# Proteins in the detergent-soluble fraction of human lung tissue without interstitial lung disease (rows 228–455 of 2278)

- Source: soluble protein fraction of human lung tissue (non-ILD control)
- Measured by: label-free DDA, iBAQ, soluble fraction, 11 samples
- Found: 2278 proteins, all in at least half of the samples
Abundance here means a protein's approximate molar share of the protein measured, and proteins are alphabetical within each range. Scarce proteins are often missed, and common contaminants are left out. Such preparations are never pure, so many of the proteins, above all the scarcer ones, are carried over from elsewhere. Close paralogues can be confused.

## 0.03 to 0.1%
{"gene_name": "A1BG", "accession": "P04217", "known_location": "secreted"}
{"gene_name": "AHNAK", "accession": "Q09666", "known_location": "nucleus"}
{"gene_name": "AHSG", "accession": "P02765", "known_location": "secreted"}
{"gene_name": "AIF1", "accession": "P55008", "known_location": "cytoplasm and cytoskeleton"}
{"gene_name": "AK1", "accession": "P00568", "known_location": "cytoplasm"}
{"gene_name": "AKR1A1", "accession": "P14550", "known_location": "cytoplasm and cytosol"}
{"gene_name": "AKR1B1", "accession": "P15121", "known_location": "cytoplasm"}
{"gene_name": "ALDH9A1", "accession": "P49189", "known_location": "cytoplasm and cytosol"}
{"gene_name": "AMBP", "accession": "P02760", "known_location": "secreted and endoplasmic reticulum"}
{"gene_name": "ANXA11", "accession": "P50995", "known_location": "cytoplasm and melanosome"}
{"gene_name": "ANXA7", "accession": "P20073", "known_location": ""}
{"gene_name": "APEX1", "accession": "P27695", "known_location": "nucleus and nucleolus"}
{"gene_name": "APOD", "accession": "P05090", "known_location": "secreted"}
{"gene_name": "APRT", "accession": "P07741", "known_location": "cytoplasm"}
{"gene_name": "AQP1", "accession": "P29972", "known_location": "cell membrane"}
{"gene_name": "ARPC1B", "accession": "O15143", "known_location": "cytoplasm and cytoskeleton"}
{"gene_name": "ARPC3", "accession": "O15145", "known_location": "cytoplasm and cytoskeleton"}
{"gene_name": "ARPC5", "accession": "O15511", "known_location": "cytoplasm and cytoskeleton"}
{"gene_name": "ATP1A1", "accession": "P05023", "known_location": "cell membrane and basolateral cell membrane"}
{"gene_name": "ATP5F1A", "accession": "P25705", "known_location": "mitochondrion and cell membrane"}
{"gene_name": "B2M", "accession": "P61769", "known_location": "secreted and cell surface"}
{"gene_name": "BCAP31", "accession": "P51572", "known_location": "endoplasmic reticulum"}
{"gene_name": "BLVRA", "accession": "P53004", "known_location": "cytoplasm and cytosol"}
{"gene_name": "CALD1", "accession": "Q05682", "known_location": "cytoplasm and cytoskeleton"}
{"gene_name": "CAMP", "accession": "P49913", "known_location": "secreted and vesicle"}
{"gene_name": "CAPN1", "accession": "P07384", "known_location": "cytoplasm and cell membrane"}
{"gene_name": "CAPN2", "accession": "P17655", "known_location": "cytoplasm and cell membrane"}
{"gene_name": "CAPZA1", "accession": "P52907", "known_location": "cytoplasm and cytoskeleton"}
{"gene_name": "CCT8", "accession": "P50990", "known_location": "cytoplasm and cytoskeleton"}
{"gene_name": "CD47", "accession": "Q08722", "known_location": "cell membrane"}
{"gene_name": "CDC37", "accession": "Q16543", "known_location": "cytoplasm"}
{"gene_name": "CFB", "accession": "P00751", "known_location": "secreted and cell surface"}
{"gene_name": "CLIC2", "accession": "O15247", "known_location": "cytoplasm and membrane"}
{"gene_name": "CLIC4", "accession": "Q9Y696", "known_location": "cytoplasm and cytoskeleton"}
{"gene_name": "CLU", "accession": "P10909", "known_location": "secreted and cytoplasm"}
{"gene_name": "CNDP2", "accession": "Q96KP4", "known_location": "cytoplasm"}
{"gene_name": "COL14A1", "accession": "Q05707", "known_location": "secreted and extracellular space"}
{"gene_name": "COL1A1", "accession": "P02452", "known_location": "secreted and extracellular space"}
{"gene_name": "COL1A2", "accession": "P08123", "known_location": "secreted and extracellular space"}
{"gene_name": "COL4A2", "accession": "P08572", "known_location": "secreted and extracellular space"}
{"gene_name": "COPZ1", "accession": "P61923", "known_location": "cytoplasm and Golgi"}
{"gene_name": "CORO1A", "accession": "P31146", "known_location": "cytoplasm and cytoskeleton"}
{"gene_name": "COX4I1", "accession": "P13073", "known_location": "mitochondrion"}
{"gene_name": "COX6C", "accession": "P09669", "known_location": "mitochondrion"}
{"gene_name": "COX7A2", "accession": "P14406", "known_location": "mitochondrion"}
{"gene_name": "CP", "accession": "P00450", "known_location": "secreted"}
{"gene_name": "CSTB", "accession": "P04080", "known_location": "cytoplasm and nucleus"}
{"gene_name": "DDT", "accession": "P30046", "known_location": "cytoplasm"}
{"gene_name": "DEFA3", "accession": "P59666", "known_location": "secreted"}
{"gene_name": "DYNLL2", "accession": "Q96FJ2", "known_location": "cytoplasm and cytoskeleton"}
{"gene_name": "ECH1", "accession": "Q13011", "known_location": "mitochondrion and peroxisome"}
{"gene_name": "EEF1D", "accession": "P29692", "known_location": "nucleus"}
{"gene_name": "EEF1G", "accession": "P26641", "known_location": ""}
{"gene_name": "EFHD2", "accession": "Q96C19", "known_location": "membrane raft"}
{"gene_name": "EHD4", "accession": "Q9H223", "known_location": "early endosome membrane and recycling endosome membrane"}
{"gene_name": "EIF5A", "accession": "P63241", "known_location": "cytoplasm and nucleus"}
{"gene_name": "ESD", "accession": "P10768", "known_location": "cytoplasm and cytoplasmic vesicle"}
{"gene_name": "EZR", "accession": "P15311", "known_location": "apical cell membrane and cell projection"}
{"gene_name": "F13A1", "accession": "P00488", "known_location": "cytoplasm and secreted"}
{"gene_name": "FBLN1", "accession": "P23142", "known_location": "secreted and extracellular space"}
{"gene_name": "FBLN5", "accession": "Q9UBX5", "known_location": "secreted and extracellular space"}
{"gene_name": "FBN1", "accession": "P35555", "known_location": "secreted and extracellular space"}
{"gene_name": "FCER1G", "accession": "P30273", "known_location": "cell membrane"}
{"gene_name": "FERMT2", "accession": "Q96AC1", "known_location": "cytoplasm and cell cortex"}
{"gene_name": "FGA", "accession": "P02671", "known_location": "secreted"}
{"gene_name": "FHL1", "accession": "Q13642", "known_location": "cytoplasm and nucleus"}
{"gene_name": "FKBP1A", "accession": "P62942", "known_location": "cytoplasm and cytosol"}
{"gene_name": "FN1", "accession": "P02751", "known_location": "secreted and extracellular space"}
{"gene_name": "GANAB", "accession": "Q14697", "known_location": "endoplasmic reticulum and Golgi"}
{"gene_name": "GDI1", "accession": "P31150", "known_location": "cytoplasm and Golgi"}
{"gene_name": "GLUD1", "accession": "P00367", "known_location": "mitochondrion and endoplasmic reticulum"}
{"gene_name": "GNAI2", "accession": "P04899", "known_location": "cytoplasm and cytoskeleton"}
{"gene_name": "GOT2", "accession": "P00505", "known_location": "mitochondrion and cell membrane"}
{"gene_name": "GPI", "accession": "P06744", "known_location": "cytoplasm and secreted"}
{"gene_name": "GPRC5A", "accession": "Q8NFJ5", "known_location": "cell membrane and cytoplasmic vesicle membrane"}
{"gene_name": "GPX1", "accession": "P07203", "known_location": "cytoplasm and mitochondrion"}
{"gene_name": "GPX3", "accession": "P22352", "known_location": "secreted"}
{"gene_name": "H1-0", "accession": "P07305", "known_location": "nucleus and chromosome"}
{"gene_name": "H1-4", "accession": "P10412", "known_location": "nucleus and chromosome"}
{"gene_name": "HADHA", "accession": "P40939", "known_location": "mitochondrion"}
{"gene_name": "HDGF", "accession": "P51858", "known_location": "nucleus and cytoplasm"}
{"gene_name": "HNRNPA0", "accession": "Q13151", "known_location": "nucleus"}
{"gene_name": "HNRNPA1", "accession": "P09651", "known_location": "nucleus and cytoplasm"}
{"gene_name": "HNRNPA2B1", "accession": "P22626", "known_location": "nucleus and nucleoplasm"}
{"gene_name": "HNRNPU", "accession": "Q00839", "known_location": "nucleus and chromosome"}
{"gene_name": "HSD17B10", "accession": "Q99714", "known_location": "mitochondrion"}
{"gene_name": "HSD17B12", "accession": "Q53GQ0", "known_location": "endoplasmic reticulum"}
{"gene_name": "HSD17B4", "accession": "P51659", "known_location": "peroxisome"}
{"gene_name": "HSPA1B", "accession": "P0DMV9", "known_location": "cytoplasm and cytoskeleton"}
{"gene_name": "HSPA9", "accession": "P38646", "known_location": "mitochondrion and nucleus"}
{"gene_name": "HSPD1", "accession": "P10809", "known_location": "mitochondrion"}
{"gene_name": "ICAM1", "accession": "P05362", "known_location": "membrane"}
{"gene_name": "IDH1", "accession": "O75874", "known_location": "cytoplasm and cytosol"}
{"gene_name": "IDH2", "accession": "P48735", "known_location": "mitochondrion"}
{"gene_name": "IFI30", "accession": "P13284", "known_location": "secreted and lysosome"}
{"gene_name": "IGKV3-15", "accession": "P01624", "known_location": "secreted and cell membrane"}
{"gene_name": "IGKV4-1", "accession": "P06312", "known_location": "secreted and cell membrane"}
{"gene_name": "ILK", "accession": "Q13418", "known_location": "cell junction and focal adhesion"}
{"gene_name": "IQGAP1", "accession": "P46940", "known_location": "cell membrane and nucleus"}
{"gene_name": "LAMP1", "accession": "P11279", "known_location": "lysosome and endosome membrane"}
{"gene_name": "LAP3", "accession": "P28838", "known_location": "cytoplasm"}
{"gene_name": "LGALS1", "accession": "P09382", "known_location": "secreted and extracellular space"}
{"gene_name": "LMNB1", "accession": "P20700", "known_location": "nucleus"}
{"gene_name": "LMNB2", "accession": "Q03252", "known_location": "nucleus"}
{"gene_name": "MACROH2A1", "accession": "O75367", "known_location": "nucleus and chromosome"}
{"gene_name": "MARCKS", "accession": "P29966", "known_location": "cell membrane and cytoplasm"}
{"gene_name": "MGST1", "accession": "P10620", "known_location": "endoplasmic reticulum and mitochondrion"}
{"gene_name": "MPO", "accession": "P05164", "known_location": "lysosome"}
{"gene_name": "MT-ATP6", "accession": "P00846", "known_location": "mitochondrion"}
{"gene_name": "MVP", "accession": "Q14764", "known_location": "cytoplasm and nucleus"}
{"gene_name": "MYADM", "accession": "Q96S97", "known_location": "membrane"}
{"gene_name": "MYH10", "accession": "P35580", "known_location": "cell projection and lamellipodium"}
{"gene_name": "MYL12A", "accession": "P19105", "known_location": ""}
{"gene_name": "MYO1C", "accession": "O00159", "known_location": "cytoplasm and nucleus"}
{"gene_name": "NCL", "accession": "P19338", "known_location": "nucleus and nucleolus"}
{"gene_name": "NDUFA4", "accession": "O00483", "known_location": "mitochondrion"}
{"gene_name": "NME1", "accession": "P15531", "known_location": "cytoplasm and nucleus"}
{"gene_name": "NME2", "accession": "P22392", "known_location": "cytoplasm and cell projection"}
{"gene_name": "NPM1", "accession": "P06748", "known_location": "nucleus and nucleolus"}
{"gene_name": "OGN", "accession": "P20774", "known_location": "secreted and extracellular space"}
{"gene_name": "OLFML1", "accession": "Q6UWY5", "known_location": "secreted"}
{"gene_name": "PARVA", "accession": "Q9NVD7", "known_location": "cell junction and focal adhesion"}
{"gene_name": "PCYOX1", "accession": "Q9UHG3", "known_location": "lysosome"}
{"gene_name": "PDIA4", "accession": "P13667", "known_location": "endoplasmic reticulum and melanosome"}
{"gene_name": "PGM1", "accession": "P36871", "known_location": "cytoplasm"}
{"gene_name": "PGRMC1", "accession": "O00264", "known_location": "microsome membrane and smooth endoplasmic reticulum membrane"}
{"gene_name": "PLEC", "accession": "Q15149", "known_location": "cytoplasm and cytoskeleton"}
{"gene_name": "PLS3", "accession": "P13797", "known_location": "cytoplasm"}
{"gene_name": "PNP", "accession": "P00491", "known_location": "cytoplasm"}
{"gene_name": "PPA1", "accession": "Q15181", "known_location": "cytoplasm"}
{"gene_name": "PSMA3", "accession": "P25788", "known_location": "cytoplasm and nucleus"}
{"gene_name": "PSMA4", "accession": "P25789", "known_location": "cytoplasm and nucleus"}
{"gene_name": "PSMA6", "accession": "P60900", "known_location": "cytoplasm and nucleus"}
{"gene_name": "PSMA7", "accession": "O14818", "known_location": "cytoplasm and nucleus"}
{"gene_name": "PSMB2", "accession": "P49721", "known_location": "cytoplasm and nucleus"}
{"gene_name": "PTGES3", "accession": "Q15185", "known_location": "cytoplasm"}
{"gene_name": "PTGIS", "accession": "Q16647", "known_location": "endoplasmic reticulum"}
{"gene_name": "RAB10", "accession": "P61026", "known_location": "cytoplasmic vesicle membrane and Golgi"}
{"gene_name": "RAB5C", "accession": "P51148", "known_location": "cell membrane and early endosome membrane"}
{"gene_name": "RACK1", "accession": "P63244", "known_location": "cell membrane and cytoplasm"}
{"gene_name": "RAP1B", "accession": "P61224", "known_location": "cell membrane and cytoplasm"}
{"gene_name": "RNPEP", "accession": "Q9H4A4", "known_location": "secreted"}
{"gene_name": "RPL11", "accession": "P62913", "known_location": "nucleus and nucleolus"}
{"gene_name": "RPL12", "accession": "P30050", "known_location": "cytoplasm"}
{"gene_name": "RPL22", "accession": "P35268", "known_location": "cytoplasm"}
{"gene_name": "RPN2", "accession": "P04844", "known_location": "endoplasmic reticulum"}
{"gene_name": "RPS16", "accession": "P62249", "known_location": "cytoplasm and nucleus"}
{"gene_name": "RPS4X", "accession": "P62701", "known_location": "cytoplasm and nucleus"}
{"gene_name": "RPS5", "accession": "P46782", "known_location": "cytoplasm and nucleus"}
{"gene_name": "RPS9", "accession": "P46781", "known_location": "cytoplasm and nucleus"}
{"gene_name": "RRAS", "accession": "P10301", "known_location": "cell membrane"}
{"gene_name": "RSU1", "accession": "Q15404", "known_location": ""}
{"gene_name": "S100A12", "accession": "P80511", "known_location": "secreted and cytoplasm"}
{"gene_name": "SEPTIN2", "accession": "Q15019", "known_location": "cytoplasm and cytoskeleton"}
{"gene_name": "SEPTIN7", "accession": "Q16181", "known_location": "cytoplasm and chromosome"}
{"gene_name": "SERPINB6", "accession": "P35237", "known_location": "cytoplasm"}
{"gene_name": "SERPING1", "accession": "P05155", "known_location": "secreted"}
{"gene_name": "SERPINH1", "accession": "P50454", "known_location": "endoplasmic reticulum"}
{"gene_name": "SET", "accession": "Q01105", "known_location": "cytoplasm and cytosol"}
{"gene_name": "SRI", "accession": "P30626", "known_location": "cytoplasm and sarcoplasmic reticulum membrane"}
{"gene_name": "SRSF1", "accession": "Q07955", "known_location": "cytoplasm and nucleus"}
{"gene_name": "ST13", "accession": "P50502", "known_location": "cytoplasm"}
{"gene_name": "SYNGR2", "accession": "O43760", "known_location": "cytoplasmic vesicle membrane and cytoplasmic vesicle"}
{"gene_name": "TMED10", "accession": "P49755", "known_location": "endoplasmic reticulum and Golgi"}
{"gene_name": "TMED2", "accession": "Q15363", "known_location": "cytoplasmic vesicle membrane and cytoplasmic vesicle"}
{"gene_name": "TSPO", "accession": "P30536", "known_location": "mitochondrion"}
{"gene_name": "TXNDC5", "accession": "Q8NBS9", "known_location": "endoplasmic reticulum"}
{"gene_name": "UBA1", "accession": "P22314", "known_location": "cytoplasm and mitochondrion"}
{"gene_name": "VDAC1", "accession": "P21796", "known_location": "mitochondrion and cell membrane"}
{"gene_name": "VTN", "accession": "P04004", "known_location": "secreted and extracellular space"}
{"gene_name": "XRCC5", "accession": "P13010", "known_location": "nucleus and nucleolus"}
{"gene_name": "XRCC6", "accession": "P12956", "known_location": "nucleus and chromosome"}

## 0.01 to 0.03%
{"gene": "APOB", "protein_id": "P04114", "known_location": "cytoplasm and secreted"}
{"gene": "APOE", "protein_id": "P02649", "known_location": "secreted and extracellular space"}
{"gene": "ATL3", "protein_id": "Q6DD88", "known_location": "endoplasmic reticulum"}
{"gene": "ATP1B1", "protein_id": "P05026", "known_location": "cell membrane and apical cell membrane"}
{"gene": "ATP5F1C", "protein_id": "P36542", "known_location": "mitochondrion"}
{"gene": "ATP5PB", "protein_id": "P24539", "known_location": "mitochondrion"}
{"gene": "BPGM", "protein_id": "P07738", "known_location": ""}
{"gene": "CA4", "protein_id": "P22748", "known_location": "cell membrane"}
{"gene": "CAPZA2", "protein_id": "P47755", "known_location": ""}
{"gene": "CD44", "protein_id": "P16070", "known_location": "cell membrane and cell projection"}
{"gene": "CLIC5", "protein_id": "Q9NZA1", "known_location": "cytoplasm and cytoskeleton"}
{"gene": "CRP", "protein_id": "P02741", "known_location": "secreted"}
{"gene": "CTSZ", "protein_id": "Q9UBR2", "known_location": "lysosome"}
{"gene": "DAD1", "protein_id": "P61803", "known_location": "endoplasmic reticulum"}
{"gene": "DCTN2", "protein_id": "Q13561", "known_location": "cytoplasm and cytoskeleton"}
{"gene": "DDOST", "protein_id": "P39656", "known_location": "endoplasmic reticulum"}
{"gene": "FSCN1", "protein_id": "Q16658", "known_location": "cytoplasm and cytosol"}
{"gene": "GSN", "protein_id": "P06396", "known_location": "cytoplasm and cytoskeleton"}
{"gene": "GSTM3", "protein_id": "P21266", "known_location": "cytoplasm"}
{"gene": "HLA-A", "protein_id": "P04439", "known_location": "cell membrane and endoplasmic reticulum"}
{"gene": "JCHAIN", "protein_id": "P01591", "known_location": "secreted"}
{"gene": "KNG1", "protein_id": "P01042", "known_location": "secreted and extracellular space"}
{"gene": "LAMC1", "protein_id": "P11047", "known_location": "secreted and extracellular space"}
{"gene": "LMAN2", "protein_id": "Q12907", "known_location": "endoplasmic reticulum and Golgi"}
{"gene": "MGST3", "protein_id": "O14880", "known_location": "mitochondrion"}
{"gene": "NAPA", "protein_id": "P54920", "known_location": "cell membrane"}
{"gene": "NNMT", "protein_id": "P40261", "known_location": "cytoplasm"}
{"gene": "PDXK", "protein_id": "O00764", "known_location": "cytoplasm and cytosol"}
{"gene": "PECAM1", "protein_id": "P16284", "known_location": "cell membrane and membrane raft"}
{"gene": "PGM5", "protein_id": "Q15124", "known_location": "cell junction and adherens junction"}
{"gene": "PGRMC2", "protein_id": "O15173", "known_location": "membrane and nucleus"}
{"gene": "PHB1", "protein_id": "P35232", "known_location": "mitochondrion and nucleus"}
{"gene": "PPP2R1A", "protein_id": "P30153", "known_location": "cytoplasm and nucleus"}
{"gene": "PRTN3", "protein_id": "P24158", "known_location": "cytoplasmic granule and secreted"}
{"gene": "PSMA5", "protein_id": "P28066", "known_location": "cytoplasm and nucleus"}
{"gene": "PSMB1", "protein_id": "P20618", "known_location": "cytoplasm and nucleus"}
{"gene": "RAC1", "protein_id": "P63000", "known_location": "cell membrane and melanosome"}
{"gene": "RPL18", "protein_id": "Q07020", "known_location": "cytoplasm and cytosol"}
{"gene": "RPL30", "protein_id": "P62888", "known_location": "cytoplasm"}
{"gene": "RPN1", "protein_id": "P04843", "known_location": "endoplasmic reticulum and melanosome"}
{"gene": "RPS15A", "protein_id": "P62244", "known_location": "cytoplasm and nucleus"}
{"gene": "RPS3A", "protein_id": "P61247", "known_location": "cytoplasm and nucleus"}
{"gene": "S100A13", "protein_id": "Q99584", "known_location": "cytoplasm and secreted"}
{"gene": "SEC22B", "protein_id": "O75396", "known_location": "endoplasmic reticulum and Golgi"}
{"gene": "SERPINB9", "protein_id": "P50453", "known_location": "cytoplasm"}
{"gene": "SERPINC1", "protein_id": "P01008", "known_location": "secreted and extracellular space"}
{"gene": "SLC25A24", "protein_id": "Q6NUK1", "known_location": "mitochondrion"}
{"gene": "SOD1", "protein_id": "P00441", "known_location": "cytoplasm and nucleus"}
{"gene": "SQOR", "protein_id": "Q9Y6N5", "known_location": "mitochondrion"}
{"gene": "SUB1", "protein_id": "P53999", "known_location": "nucleus"}
{"gene": "SUMO2", "protein_id": "P61956", "known_location": "nucleus and pml body"}
{"gene": "TCP1", "protein_id": "P17987", "known_location": "cytoplasm and cytosol"}
{"gene": "TMEM33", "protein_id": "P57088", "known_location": "endoplasmic reticulum and melanosome"}
{"gene": "TUFM", "protein_id": "P49411", "known_location": "mitochondrion"}
{"gene": "TYMP", "protein_id": "P19971", "known_location": ""}
{"gene": "UGP2", "protein_id": "Q16851", "known_location": "cytoplasm"}